## Proximity partners of wild-type KRAS in human A549 lung adenocarcinoma cells (rows 1–199 of 398)

Wild-type KRAS was fused to PhastID, a fast biotin ligase that tags proteins within a few nanometres of the bait with biotin. Biotinylated proteins were captured on streptavidin beads and compared with pull-downs from cells carrying the ligase without a bait. KRAS is a small GTPase anchored to the inner face of the plasma membrane, where it relays growth-factor signals to effectors such as RAF.

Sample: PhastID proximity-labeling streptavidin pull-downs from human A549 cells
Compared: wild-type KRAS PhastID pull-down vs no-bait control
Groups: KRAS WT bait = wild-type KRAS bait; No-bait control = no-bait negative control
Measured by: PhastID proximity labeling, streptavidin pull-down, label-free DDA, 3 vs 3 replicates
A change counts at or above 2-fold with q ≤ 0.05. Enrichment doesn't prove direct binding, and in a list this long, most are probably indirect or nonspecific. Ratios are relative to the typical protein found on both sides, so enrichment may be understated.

Of 857 proteins compared, 398 were enriched.

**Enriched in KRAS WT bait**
{"gene_name": "SLC3A2", "accession": "P08195", "description": "Amino acid transporter heavy chain SLC3A2", "factor": "2200-fold", "q": "1e-06"}
{"gene_name": "KRAS/HRAS/NRAS", "accession": "P01116", "description": "GTPase KRas", "factor": "710-fold", "q": "3e-06"}
{"gene_name": "ROBO1", "accession": "Q9Y6N7", "description": "Roundabout homolog 1", "factor": "660-fold", "q": "5e-07"}
{"gene_name": "PTPRG", "accession": "P23470", "description": "Receptor-type tyrosine-protein phosphatase gamma", "factor": "590-fold", "q": "6e-08"}
{"gene_name": "SLC39A10", "accession": "Q9ULF5", "description": "Zinc transporter ZIP10", "factor": "470-fold", "q": "3e-07"}
{"gene_name": "ITGB1", "accession": "P05556", "description": "Integrin beta-1", "factor": "400-fold", "q": "6e-08"}
{"gene_name": "HLA-A", "accession": "P04439", "description": "HLA class I histocompatibility antigen, A alpha chain", "factor": "370-fold", "q": "6e-07"}
{"gene_name": "TBC1D10A", "accession": "Q9BXI6", "description": "TBC1 domain family member 10A", "factor": "350-fold", "q": "9e-06"}
{"gene_name": "EPHA2", "accession": "P29317", "description": "Ephrin type-A receptor 2", "factor": "310-fold", "q": "2e-07"}
{"gene_name": "FLVCR1", "accession": "Q9Y5Y0", "description": "Choline/ethanolamine transporter FLVCR1", "factor": "270-fold", "q": "1e-05"}
{"gene_name": "SLC1A5", "accession": "Q15758", "description": "Neutral amino acid transporter B(0)", "factor": "270-fold", "q": "6e-08"}
{"gene_name": "SEPTIN10", "accession": "Q9P0V9", "description": "Septin-10", "factor": "220-fold", "q": "5e-07"}
{"gene_name": "CARMIL2", "accession": "Q6F5E8", "description": "Capping protein, Arp2/3 and myosin-I linker protein 2", "factor": "180-fold", "q": "4e-05"}
{"gene_name": "LZTR1", "accession": "Q8N653", "description": "Leucine-zipper-like transcriptional regulator 1", "factor": "180-fold", "q": "1e-05"}
{"gene_name": "RAB23", "accession": "Q9ULC3", "description": "Ras-related protein Rab-23", "factor": "170-fold", "q": "2e-06"}
{"gene_name": "NDUFAF2", "accession": "Q8N183", "description": "NADH dehydrogenase [ubiquinone] 1 alpha subcomplex assembly factor 2", "factor": "170-fold", "q": "4e-06"}
{"gene_name": "CTNNB1", "accession": "P35222", "description": "Catenin beta-1", "factor": "160-fold", "q": "8e-05"}
{"gene_name": "SLC16A1", "accession": "P53985", "description": "Monocarboxylate transporter 1", "factor": "160-fold", "q": "3e-06"}
{"gene_name": "JAM3", "accession": "Q9BX67", "description": "Junctional adhesion molecule C", "factor": "160-fold", "q": "5e-06"}
{"gene_name": "SLC7A5", "accession": "Q01650", "description": "Large neutral amino acids transporter small subunit 1", "factor": "150-fold", "q": "2e-06"}
{"gene_name": "DCBLD1", "accession": "Q8N8Z6", "description": "Discoidin, CUB and LCCL domain-containing protein 1", "factor": "150-fold", "q": "6e-06"}
{"gene_name": "CD99", "accession": "P14209", "description": "CD99 antigen", "factor": "150-fold", "q": "1e-06"}
{"gene_name": "SLC38A1", "accession": "Q9H2H9", "description": "Sodium-coupled neutral amino acid symporter 1", "factor": "140-fold", "q": "3e-07"}
{"gene_name": "EFNB2", "accession": "P52799", "description": "Ephrin-B2", "factor": "140-fold", "q": "2e-07"}
{"gene_name": "LNPEP", "accession": "Q9UIQ6", "description": "Leucyl-cystinyl aminopeptidase", "factor": "140-fold", "q": "5e-06"}
{"gene_name": "SH3BP4", "accession": "Q9P0V3", "description": "SH3 domain-binding protein 4", "factor": "140-fold", "q": "9e-07"}
{"gene_name": "TSC1", "accession": "Q92574", "description": "Hamartin", "factor": "140-fold", "q": "6e-07"}
{"gene_name": "FAM83B", "accession": "Q5T0W9", "description": "Protein FAM83B", "factor": "140-fold", "q": "3e-05"}
{"gene_name": "PKP4", "accession": "Q99569", "description": "Plakophilin-4", "factor": "130-fold", "q": "6e-07"}
{"gene_name": "MCCC1", "accession": "Q96RQ3", "description": "Methylcrotonoyl-CoA carboxylase subunit alpha, mitochondrial", "factor": "130-fold", "q": "2e-07"}
{"gene_name": "ACACA", "accession": "Q13085", "description": "Acetyl-CoA carboxylase 1", "factor": "130-fold", "q": "6e-08"}
{"gene_name": "MTOR", "accession": "P42345", "description": "Serine/threonine-protein kinase mTOR", "factor": "130-fold", "q": "3e-07"}
{"gene_name": "EPB41L5", "accession": "Q9HCM4", "description": "Band 4.1-like protein 5", "factor": "120-fold", "q": "4e-06"}
{"gene_name": "SYTL4", "accession": "Q96C24", "description": "Synaptotagmin-like protein 4", "factor": "120-fold", "q": "3e-05"}
{"gene_name": "SPTBN2", "accession": "O15020", "description": "Spectrin beta chain, non-erythrocytic 2", "factor": "110-fold", "q": 0.003}
{"gene_name": "NOTCH1", "accession": "P46531", "description": "Neurogenic locus notch homolog protein 1", "factor": "110-fold", "q": "3e-06"}
{"gene_name": "DAG1", "accession": "Q14118", "description": "Dystroglycan 1", "factor": "110-fold", "q": "2e-07"}
{"gene_name": "PPFIA1", "accession": "Q13136", "description": "Liprin-alpha-1", "factor": "110-fold", "q": "3e-07"}
{"gene_name": "CDC42EP1", "accession": "Q00587", "description": "Cdc42 effector protein 1", "factor": "110-fold", "q": "5e-07"}
{"gene_name": "MINK1", "accession": "Q8N4C8", "description": "Misshapen-like kinase 1", "factor": "100-fold", "q": "2e-06"}
{"gene_name": "EGFR", "accession": "P00533", "description": "Epidermal growth factor receptor", "factor": "100-fold", "q": "3e-07"}
{"gene_name": "ATP1A1", "accession": "P05023", "description": "Sodium/potassium-transporting ATPase subunit alpha-1", "factor": "100-fold", "q": "3e-07"}
{"gene_name": "SNAP23", "accession": "O00161", "description": "Synaptosomal-associated protein 23", "factor": "97-fold", "q": "1e-07"}
{"gene_name": "PPFIBP1", "accession": "Q86W92", "description": "Liprin-beta-1", "factor": "94-fold", "q": "1e-07"}
{"gene_name": "EFNB1", "accession": "P98172", "description": "Ephrin-B1", "factor": "90-fold", "q": "2e-07"}
{"gene_name": "ATP2B1", "accession": "P20020", "description": "Plasma membrane calcium-transporting ATPase 1", "factor": "89-fold", "q": "1e-07"}
{"gene_name": "MPZL1", "accession": "O95297", "description": "Myelin protein zero-like protein 1", "factor": "87-fold", "q": "5e-06"}
{"gene_name": "IGSF3", "accession": "O75054", "description": "Immunoglobulin superfamily member 3", "factor": "87-fold", "q": "3e-05"}
{"gene_name": "WASF2", "accession": "Q9Y6W5", "description": "Actin-binding protein WASF2", "factor": "85-fold", "q": "6e-06"}
{"gene_name": "EPN2", "accession": "O95208", "description": "Epsin-2", "factor": "83-fold", "q": "6e-05"}
{"gene_name": "KIRREL1", "accession": "Q96J84", "description": "Kin of IRRE-like protein 1", "factor": "82-fold", "q": "3e-07"}
{"gene_name": "NECTIN3", "accession": "Q9NQS3", "description": "Nectin-3", "factor": "82-fold", "q": "3e-07"}
{"gene_name": "SHOC2", "accession": "Q9UQ13", "description": "Leucine-rich repeat protein SHOC-2", "factor": "80-fold", "q": "1e-05"}
{"gene_name": "RTKN2", "accession": "Q8IZC4", "description": "Rhotekin-2", "factor": "80-fold", "q": "1e-06"}
{"gene_name": "SLC4A7", "accession": "Q9Y6M7", "description": "Sodium bicarbonate cotransporter 3", "factor": "76-fold", "q": "3e-07"}
{"gene_name": "C2CD2", "accession": "Q9Y426", "description": "C2 domain-containing protein 2", "factor": "76-fold", "q": "1e-05"}
{"gene_name": "ZDHHC20", "accession": "Q5W0Z9", "description": "Palmitoyltransferase ZDHHC20", "factor": "72-fold", "q": "9e-06"}
{"gene_name": "ACACB", "accession": "O00763", "description": "Acetyl-CoA carboxylase 2", "factor": "72-fold", "q": "7e-05"}
{"gene_name": "MCAM", "accession": "P43121", "description": "Cell surface glycoprotein MUC18", "factor": "72-fold", "q": "7e-07"}
{"gene_name": "TBC1D12", "accession": "O60347", "description": "TBC1 domain family member 12", "factor": "72-fold", "q": "8e-06"}
{"gene_name": "ERBB2", "accession": "P04626", "description": "Receptor tyrosine-protein kinase erbB-2", "factor": "70-fold", "q": "1e-05"}
{"gene_name": "VAMP2", "accession": "P63027", "description": "Vesicle-associated membrane protein 2", "factor": "70-fold", "q": "9e-06"}
{"gene_name": "RICTOR", "accession": "Q6R327", "description": "Rapamycin-insensitive companion of mTOR", "factor": "68-fold", "q": 0.0001}
{"gene_name": "PKN2", "accession": "Q16513", "description": "Serine/threonine-protein kinase N2", "factor": "67-fold", "q": "3e-06"}
{"gene_name": "CDC27", "accession": "P30260", "description": "Cell division cycle protein 27 homolog", "factor": "66-fold", "q": "1e-06"}
{"gene_name": "ITGA4", "accession": "P13612", "description": "Integrin alpha-4", "factor": "64-fold", "q": "8e-07"}
{"gene_name": "CCDC8", "accession": "Q9H0W5", "description": "Coiled-coil domain-containing protein 8", "factor": "64-fold", "q": "3e-05"}
{"gene_name": "CXADR", "accession": "P78310", "description": "Coxsackievirus and adenovirus receptor", "factor": "63-fold", "q": "6e-06"}
{"gene_name": "YES1", "accession": "P07947", "description": "Tyrosine-protein kinase Yes", "factor": "63-fold", "q": "4e-07"}
{"gene_name": "RAB1A", "accession": "P62820", "description": "Ras-related protein Rab-1A", "factor": "61-fold", "q": "9e-07"}
{"gene_name": "SEPTIN7", "accession": "Q16181", "description": "Septin-7", "factor": "61-fold", "q": "3e-07"}
{"gene_name": "RP2", "accession": "O75695", "description": "Protein XRP2", "factor": "59-fold", "q": "4e-05"}
{"gene_name": "PIP5K1A/PIPSL", "accession": "Q99755", "description": "Phosphatidylinositol 4-phosphate 5-kinase type-1 alpha", "factor": "58-fold", "q": "2e-06"}
{"gene_name": "YKT6", "accession": "O15498", "description": "Synaptobrevin homolog YKT6", "factor": "56-fold", "q": "3e-06"}
{"gene_name": "CDC42EP4", "accession": "Q9H3Q1", "description": "Cdc42 effector protein 4", "factor": "55-fold", "q": "3e-06"}
{"gene_name": "HLA-C", "accession": "P10321", "description": "HLA class I histocompatibility antigen, C alpha chain", "factor": "55-fold", "q": "3e-06"}
{"gene_name": "EPB41L2", "accession": "O43491", "description": "Band 4.1-like protein 2", "factor": "55-fold", "q": "1e-07"}
{"gene_name": "TBC1D10B", "accession": "Q4KMP7", "description": "TBC1 domain family member 10B", "factor": "52-fold", "q": "3e-07"}
{"gene_name": "SLC29A1", "accession": "Q99808", "description": "Equilibrative nucleoside transporter 1", "factor": "51-fold", "q": "2e-06"}
{"gene_name": "DSG2", "accession": "Q14126", "description": "Desmoglein-2", "factor": "51-fold", "q": "5e-05"}
{"gene_name": "RIPOR1", "accession": "Q6ZS17", "description": "Rho family-interacting cell polarization regulator 1", "factor": "51-fold", "q": "2e-05"}
{"gene_name": "ARHGAP32", "accession": "A7KAX9", "description": "Rho GTPase-activating protein 32", "factor": "51-fold", "q": "2e-05"}
{"gene_name": "ADD2", "accession": "P35612", "description": "Beta-adducin", "factor": "50-fold", "q": "9e-07"}
{"gene_name": "RALA", "accession": "P11233", "description": "Ras-related protein Ral-A", "factor": "49-fold", "q": "5e-06"}
{"gene_name": "PCCA", "accession": "P05165", "description": "Propionyl-CoA carboxylase alpha chain, mitochondrial", "factor": "47-fold", "q": "6e-06"}
{"gene_name": "VAMP3", "accession": "Q15836", "description": "Vesicle-associated membrane protein 3", "factor": "45-fold", "q": "7e-07"}
{"gene_name": "CDC42BPA", "accession": "Q5VT25", "description": "Serine/threonine-protein kinase MRCK alpha", "factor": "45-fold", "q": 0.0004}
{"gene_name": "ATP2B4", "accession": "P23634", "description": "Plasma membrane calcium-transporting ATPase 4", "factor": "45-fold", "q": "2e-06"}
{"gene_name": "ABCC5", "accession": "O15440", "description": "ATP-binding cassette sub-family C member 5", "factor": "43-fold", "q": "5e-07"}
{"gene_name": "FERMT1", "accession": "Q9BQL6", "description": "Fermitin family homolog 1", "factor": "43-fold", "q": "1e-05"}
{"gene_name": "PTPN3", "accession": "P26045", "description": "Tyrosine-protein phosphatase non-receptor type 3", "factor": "42-fold", "q": "2e-05"}
{"gene_name": "ITGA6", "accession": "P23229", "description": "Integrin alpha-6", "factor": "42-fold", "q": "5e-05"}
{"gene_name": "SPRED2", "accession": "Q7Z698", "description": "Sprouty-related, EVH1 domain-containing protein 2", "factor": "41-fold", "q": "2e-06"}
{"gene_name": "SLC38A2", "accession": "Q96QD8", "description": "Sodium-coupled neutral amino acid symporter 2", "factor": "41-fold", "q": "3e-07"}
{"gene_name": "BAIAP2", "accession": "Q9UQB8", "description": "BAR/IMD domain-containing adapter protein 2", "factor": "40-fold", "q": "2e-07"}
{"gene_name": "SLC12A2", "accession": "P55011", "description": "Solute carrier family 12 member 2", "factor": "40-fold", "q": "2e-06"}
{"gene_name": "MPP7", "accession": "Q5T2T1", "description": "MAGUK p55 subfamily member 7", "factor": "39-fold", "q": "2e-06"}
{"gene_name": "ARHGAP31", "accession": "Q2M1Z3", "description": "Rho GTPase-activating protein 31", "factor": "39-fold", "q": "9e-06"}
{"gene_name": "ARHGAP39", "accession": "Q9C0H5", "description": "Rho GTPase-activating protein 39", "factor": "38-fold", "q": "4e-05"}

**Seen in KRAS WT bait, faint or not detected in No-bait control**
{"gene_name": "SLC30A1", "accession": "Q9Y6M5", "description": "Proton-coupled zinc antiporter SLC30A1", "replicates_detected": "3/3"}
{"gene_name": "CD276", "accession": "Q5ZPR3", "description": "CD276 antigen", "replicates_detected": "3/3"}
{"gene_name": "RAB35", "accession": "Q15286", "description": "Ras-related protein Rab-35", "replicates_detected": "3/3"}
{"gene_name": "CASK", "accession": "O14936", "description": "Peripheral plasma membrane protein CASK", "replicates_detected": "3/3"}
{"gene_name": "SLC12A7", "accession": "Q9Y666", "description": "Solute carrier family 12 member 7", "replicates_detected": "3/3"}
{"gene_name": "LSR", "accession": "Q86X29", "description": "Lipolysis-stimulated lipoprotein receptor", "replicates_detected": "3/3"}
{"gene_name": "LYN", "accession": "P07948", "description": "Tyrosine-protein kinase Lyn", "replicates_detected": "3/3"}
{"gene_name": "ARF6", "accession": "P62330", "description": "ADP-ribosylation factor 6", "replicates_detected": "3/3"}
{"gene_name": "DCBLD2", "accession": "Q96PD2", "description": "Discoidin, CUB and LCCL domain-containing protein 2", "replicates_detected": "3/3"}
{"gene_name": "SLC19A1", "accession": "P41440", "description": "Reduced folate transporter", "replicates_detected": "3/3"}
{"gene_name": "CACHD1", "accession": "Q5VU97", "description": "VWFA and cache domain-containing protein 1", "replicates_detected": "3/3"}
{"gene_name": "PTPRJ", "accession": "Q12913", "description": "Receptor-type tyrosine-protein phosphatase eta", "replicates_detected": "3/3"}
{"gene_name": "SLC2A3/SLC2A14", "accession": "P11169", "description": "Solute carrier family 2, facilitated glucose transporter member 3", "replicates_detected": "3/3"}
{"gene_name": "FLRT2", "accession": "O43155", "description": "Leucine-rich repeat transmembrane protein FLRT2", "replicates_detected": "3/3"}
{"gene_name": "RALGDS", "accession": "Q12967", "description": "Ral guanine nucleotide dissociation stimulator", "replicates_detected": "3/3"}
{"gene_name": "SEPTIN8", "accession": "Q92599", "description": "Septin-8", "replicates_detected": "3/3"}
{"gene_name": "STOM", "accession": "P27105", "description": "Stomatin", "replicates_detected": "3/3"}
{"gene_name": "HLA-B", "accession": "P01889", "description": "HLA class I histocompatibility antigen, B alpha chain", "replicates_detected": "3/3"}
{"gene_name": "SIRPA/SIRPB1", "accession": "P78324", "description": "Tyrosine-protein phosphatase non-receptor type substrate 1", "replicates_detected": "3/3"}
{"gene_name": "TNFRSF10A", "accession": "O00220", "description": "Tumor necrosis factor receptor superfamily member 10A", "replicates_detected": "3/3"}
{"gene_name": "ARL13B", "accession": "Q3SXY8", "description": "ADP-ribosylation factor-like protein 13B", "replicates_detected": "3/3"}
{"gene_name": "STX3", "accession": "Q13277", "description": "Syntaxin-3", "replicates_detected": "3/3"}
{"gene_name": "NCR3LG1", "accession": "Q68D85", "description": "Natural cytotoxicity triggering receptor 3 ligand 1", "replicates_detected": "3/3"}
{"gene_name": "SLC7A1", "accession": "P30825", "description": "High affinity cationic amino acid transporter 1", "replicates_detected": "3/3"}
{"gene_name": "DGKD", "accession": "Q16760", "description": "Diacylglycerol kinase delta", "replicates_detected": "3/3"}
{"gene_name": "SLC39A14", "accession": "Q15043", "description": "Metal cation symporter ZIP14", "replicates_detected": "3/3"}
{"gene_name": "CBARP", "accession": "Q8N350", "description": "Voltage-dependent calcium channel beta subunit-associated regulatory protein", "replicates_detected": "3/3"}
{"gene_name": "PANX1", "accession": "Q96RD7", "description": "Pannexin-1", "replicates_detected": "3/3"}
{"gene_name": "ELFN1", "accession": "P0C7U0", "description": "Protein ELFN1", "replicates_detected": "3/3"}
{"gene_name": "EPHB2", "accession": "P29323", "description": "Ephrin type-B receptor 2", "replicates_detected": "3/3"}
{"gene_name": "SLC5A6", "accession": "Q9Y289", "description": "Sodium-dependent multivitamin transporter", "replicates_detected": "3/3"}
{"gene_name": "F11R", "accession": "Q9Y624", "description": "Junctional adhesion molecule A", "replicates_detected": "3/3"}
{"gene_name": "LRRC8A", "accession": "Q8IWT6", "description": "Volume-regulated anion channel subunit LRRC8A", "replicates_detected": "3/3"}
{"gene_name": "SLC2A1", "accession": "P11166", "description": "Solute carrier family 2, facilitated glucose transporter member 1", "replicates_detected": "3/3"}
{"gene_name": "RELL1", "accession": "Q8IUW5", "description": "RELT-like protein 1", "replicates_detected": "3/3"}
{"gene_name": "SLC39A6", "accession": "Q13433", "description": "Zinc transporter ZIP6", "replicates_detected": "3/3"}
{"gene_name": "SDC4", "accession": "P31431", "description": "Syndecan-4", "replicates_detected": "3/3"}
{"gene_name": "SLC23A2", "accession": "Q9UGH3", "description": "Solute carrier family 23 member 2", "replicates_detected": "3/3"}
{"gene_name": "STK11", "accession": "Q15831", "description": "Serine/threonine-protein kinase STK11", "replicates_detected": "3/3"}
{"gene_name": "RAB14", "accession": "P61106", "description": "Ras-related protein Rab-14", "replicates_detected": "3/3"}
{"gene_name": "EEPD1", "accession": "Q7L9B9", "description": "Endonuclease/exonuclease/phosphatase family domain-containing protein 1", "replicates_detected": "3/3"}
{"gene_name": "SOCS6", "accession": "O14544", "description": "Suppressor of cytokine signaling 6", "replicates_detected": "3/3"}
{"gene_name": "RAB22A", "accession": "Q9UL26", "description": "Ras-related protein Rab-22A", "replicates_detected": "3/3"}
{"gene_name": "SLC1A4", "accession": "P43007", "description": "Neutral amino acid transporter A", "replicates_detected": "3/3"}
{"gene_name": "UACA", "accession": "Q9BZF9", "description": "Uveal autoantigen with coiled-coil domains and ankyrin repeats", "replicates_detected": "3/3"}
{"gene_name": "LRP4", "accession": "O75096", "description": "Low-density lipoprotein receptor-related protein 4", "replicates_detected": "3/3"}
{"gene_name": "ZFYVE9", "accession": "O95405", "description": "Zinc finger FYVE domain-containing protein 9", "replicates_detected": "3/3"}
{"gene_name": "LZTS1", "accession": "Q9Y250", "description": "Leucine zipper putative tumor suppressor 1", "replicates_detected": "3/3"}
{"gene_name": "PLSCR3", "accession": "Q9NRY6", "description": "Phospholipid scramblase 3", "replicates_detected": "3/3"}
{"gene_name": "FER/FES", "accession": "P16591", "description": "Tyrosine-protein kinase Fer", "replicates_detected": "3/3"}
{"gene_name": "SPRY1", "accession": "O43609", "description": "Protein sprouty homolog 1", "replicates_detected": "3/3"}
{"gene_name": "ATP13A3", "accession": "Q9H7F0", "description": "Polyamine-transporting ATPase 13A3", "replicates_detected": "3/3"}
{"gene_name": "PKN3", "accession": "Q6P5Z2", "description": "Serine/threonine-protein kinase N3", "replicates_detected": "3/3"}
{"gene_name": "MBP", "accession": "P02686", "description": "Myelin basic protein", "replicates_detected": "3/3"}
{"gene_name": "SLC26A2", "accession": "P50443", "description": "Sulfate transporter", "replicates_detected": "3/3"}
{"gene_name": "TMEM237", "accession": "Q96Q45", "description": "Transmembrane protein 237", "replicates_detected": "3/3"}
{"gene_name": "C2CD2L", "accession": "O14523", "description": "Phospholipid transfer protein C2CD2L", "replicates_detected": "3/3"}
{"gene_name": "TBC1D14", "accession": "Q9P2M4", "description": "TBC1 domain family member 14", "replicates_detected": "3/3"}
{"gene_name": "NOTCH3", "accession": "Q9UM47", "description": "Neurogenic locus notch homolog protein 3", "replicates_detected": "3/3"}
{"gene_name": "RALB", "accession": "P11234", "description": "Ras-related protein Ral-B", "replicates_detected": "3/3"}
{"gene_name": "TIAM1", "accession": "Q13009", "description": "Rho guanine nucleotide exchange factor TIAM1", "replicates_detected": "3/3"}
{"gene_name": "SLC19A2", "accession": "O60779", "description": "Thiamine transporter 1", "replicates_detected": "3/3"}
{"gene_name": "SBF2", "accession": "Q86WG5", "description": "Myotubularin-related protein 13", "replicates_detected": "3/3"}
{"gene_name": "OXR1", "accession": "Q8N573", "description": "Oxidation resistance protein 1", "replicates_detected": "3/3"}
{"gene_name": "ALCAM", "accession": "Q13740", "description": "CD166 antigen", "replicates_detected": "3/3"}
{"gene_name": "SLC6A6", "accession": "P31641", "description": "Sodium- and chloride-dependent taurine transporter", "replicates_detected": "3/3"}
{"gene_name": "PTPN14", "accession": "Q15678", "description": "Tyrosine-protein phosphatase non-receptor type 14", "replicates_detected": "3/3"}
{"gene_name": "LLGL2", "accession": "Q6P1M3", "description": "LLGL scribble cell polarity complex component 2", "replicates_detected": "3/3"}
{"gene_name": "WLS", "accession": "Q5T9L3", "description": "Protein wntless homolog", "replicates_detected": "3/3"}
{"gene_name": "FARP2", "accession": "O94887", "description": "FERM, ARHGEF and pleckstrin domain-containing protein 2", "replicates_detected": "3/3"}
{"gene_name": "SLC5A3", "accession": "P53794", "description": "Sodium/myo-inositol cotransporter", "replicates_detected": "3/3"}
{"gene_name": "DEPDC1B", "accession": "Q8WUY9", "description": "DEP domain-containing protein 1B", "replicates_detected": "3/3"}
{"gene_name": "EFR3B", "accession": "Q9Y2G0", "description": "Protein EFR3 homolog B", "replicates_detected": "3/3"}
{"gene_name": "SLC26A6", "accession": "Q9BXS9", "description": "Solute carrier family 26 member 6", "replicates_detected": "3/3"}
{"gene_name": "MICAL3", "accession": "Q7RTP6", "description": "[F-actin]-monooxygenase MICAL3", "replicates_detected": "3/3"}
{"gene_name": "CSPG4", "accession": "Q6UVK1", "description": "Chondroitin sulfate proteoglycan 4", "replicates_detected": "3/3"}
{"gene_name": "ARRDC1", "accession": "Q8N5I2", "description": "Arrestin domain-containing protein 1", "replicates_detected": "3/3"}
{"gene_name": "PALD1", "accession": "Q9ULE6", "description": "Paladin", "replicates_detected": "3/3"}
{"gene_name": "SLC20A1", "accession": "Q8WUM9", "description": "Sodium-dependent phosphate transporter 1", "replicates_detected": "3/3"}
{"gene_name": "FMNL3/FMNL2", "accession": "Q8IVF7", "description": "Formin-like protein 3", "replicates_detected": "3/3"}
{"gene_name": "FAM234A", "accession": "Q9H0X4", "description": "Protein FAM234A", "replicates_detected": "3/3"}
{"gene_name": "ANO6", "accession": "Q4KMQ2", "description": "Anoctamin-6", "replicates_detected": "3/3"}
{"gene_name": "SPRY2", "accession": "O43597", "description": "Protein sprouty homolog 2", "replicates_detected": "3/3"}
{"gene_name": "ARVCF", "accession": "O00192", "description": "Splicing regulator ARVCF", "replicates_detected": "3/3"}
{"gene_name": "FURIN", "accession": "P09958", "description": "Furin", "replicates_detected": "3/3"}
{"gene_name": "EPHB4", "accession": "P54760", "description": "Ephrin type-B receptor 4", "replicates_detected": "3/3"}
{"gene_name": "RFTN1", "accession": "Q14699", "description": "Raftlin", "replicates_detected": "3/3"}
{"gene_name": "GPRIN1", "accession": "Q7Z2K8", "description": "G protein-regulated inducer of neurite outgrowth 1", "replicates_detected": "3/3"}
{"gene_name": "ANTXR1", "accession": "Q9H6X2", "description": "Anthrax toxin receptor 1", "replicates_detected": "3/3"}
{"gene_name": "SDK2", "accession": "Q58EX2", "description": "Protein sidekick-2", "replicates_detected": "3/3"}
{"gene_name": "ATP8B2", "accession": "P98198", "description": "Phospholipid-transporting ATPase ID", "replicates_detected": "3/3"}
{"gene_name": "LRRC8C", "accession": "Q8TDW0", "description": "Volume-regulated anion channel subunit LRRC8C", "replicates_detected": "3/3"}
{"gene_name": "NF1", "accession": "P21359", "description": "Neurofibromin", "replicates_detected": "3/3"}
{"gene_name": "LRRC8D", "accession": "Q7L1W4", "description": "Volume-regulated anion channel subunit LRRC8D", "replicates_detected": "3/3"}
{"gene_name": "MAP3K21", "accession": "Q5TCX8", "description": "Mitogen-activated protein kinase kinase kinase 21", "replicates_detected": "3/3"}
{"gene_name": "PLXNA1/PLXNA3/PLXNA4/…", "accession": "Q9UIW2", "description": "Plexin-A1", "replicates_detected": "3/3"}
{"gene_name": "PLEKHH3", "accession": "Q7Z736", "description": "Pleckstrin homology domain-containing family H member 3", "replicates_detected": "3/3"}
{"gene_name": "GJA1", "accession": "P17302", "description": "Gap junction alpha-1 protein", "replicates_detected": "3/3"}
{"gene_name": "ROR1", "accession": "Q01973", "description": "Inactive tyrosine-protein kinase transmembrane receptor ROR1", "replicates_detected": "3/3"}
{"gene_name": "RAB3B", "accession": "P20337", "description": "Ras-related protein Rab-3B", "replicates_detected": "3/3"}

Plasma-membrane proteins dominate the enriched set, including amino-acid transporters (SLC3A2, SLC7A5, SLC1A5, SLC38A1), receptor tyrosine kinases (EPHA2, ERBB2) and integrin beta-1, which fits KRAS's location at the membrane. LZTR1, a known adaptor that directs RAS proteins for degradation, and the RAS-pathway regulator SPRED2 are also enriched, as are the tumour suppressors STK11 and TSC1. Proximity labelling marks neighbours as well as direct binders, so not every protein here contacts KRAS.